# Mitf (Microphthalmia-associated transcription factor), Mus musculus [Q08874]

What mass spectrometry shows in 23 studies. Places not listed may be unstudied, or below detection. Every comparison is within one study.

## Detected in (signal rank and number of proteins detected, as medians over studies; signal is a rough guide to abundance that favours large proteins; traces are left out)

• IMG microglial cells | no. 1700 of 7700 (2 studies, 1400 to 2000)
• lung tumor | no. 2300 of 5500 (1 study)
• mast cells | no. 2500 of 6600 (1 study)
• microglia | no. 3100 of 8300 (2 studies, 2900 to 3400)
• splenic red pulp macrophages | no. 2800 of 6400 (1 study)
• cultured microglia | no. 3000 of 7000 (1 study)
• peritoneal macrophages | no. 3300 of 6800 (1 study)
• bone marrow-derived macrophages | no. 3200 of 6300 (5 studies, 1600 to 5000)
• visceral adipose tissue | no. 3900 of 8700 (1 study)
• subcutaneous adipose tissue | no. 4100 of 8700 (1 study)
• lung | no. 3500 of 6000 (2 studies, 3500 to 3600)
• CD8+ T cells | no. 4300 of 7700 (1 study)
• brown adipose tissue | no. 4700 of 7900 (1 study)
• BV-2 cells | no. 5100 of 8100 (1 study)
• gonadal white adipocytes | no. 5300 of 7600 (1 study)

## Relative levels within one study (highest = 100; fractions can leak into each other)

• microglia 100, cultured microglia 94, BV-2 cells 20

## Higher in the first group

• cytoplasmic fraction of bone marrow cells from INR leukemic mice co-cultured with bone marrow endothelial cells | Compound 27 Elovl1 inhibitor (5 days) vs vehicle | 1.8× (n=3)
• membrane fraction of bone marrow cells from INR leukemic mice co-cultured with bone marrow endothelial cells | Compound 27 Elovl1 inhibitor (7 days) vs vehicle | 1.8× (n=3)

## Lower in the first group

• RAW264.7-Dox-Cas9 mouse macrophage cells with Cas9 induced by doxycycline | LPS vs untreated, in ROSA control knockout cells | 1.9× (n=3)

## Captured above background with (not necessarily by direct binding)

• biotinylated proteins captured from hippocampal CA1 pyramidal neurons of mice | PSD95 intrabody-TurboID vs control TurboID, wild-type mice, 1 month | quantified only in WT 1m PSD95 (n=4)
• nucleic acid affinity pull-downs from lysates of mouse RAW 264.7 macrophages | double-stranded ISD vs single-stranded ISD DNA | 35× (n=4)
• nucleic acid affinity pull-downs from lysates of mouse RAW 264.7 macrophages | RNA:ISD hybrid vs single-stranded ISD DNA | 2.8× (n=4)

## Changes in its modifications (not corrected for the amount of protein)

• S414 phosphorylation (Q08874): 3T3-L1 adipocytes differentiated in culture from fibroblasts | BCNU and auranofin (2 h) vs untreated, both stimulated with insulin | 2.3× lower (n=4)
• S414 phosphorylation (Q08874): 3T3-L1 adipocytes differentiated in culture from fibroblasts | insulin stimulation vs no insulin, both untreated | 3.9× higher (n=4)
• S414 phosphorylation (Q08874): mouse 3T3-L1 adipocytes differentiated in culture | insulin (100 nM, 10 min) vs no insulin, in control cells | 2.3× higher (n=6)
• S414 phosphorylation (Q08874): mouse 3T3-L1 adipocytes differentiated in culture | insulin (100 nM, 10 min) vs no insulin, in dexamethasone-treated cells | 2.6× higher (n=4)
• S414 phosphorylation (Q08874): mouse 3T3-L1 adipocytes differentiated in culture | insulin (100 nM, 10 min) vs no insulin, in TNF-treated cells | 2.5× higher (n=4)
• S414 phosphorylation (Q08874): mouse 3T3-L1 adipocytes differentiated in culture | insulin (100 nM, 10 min) vs no insulin, in MPQ-treated cells | 3.1× higher (n=4); this study has 3 more such comparisons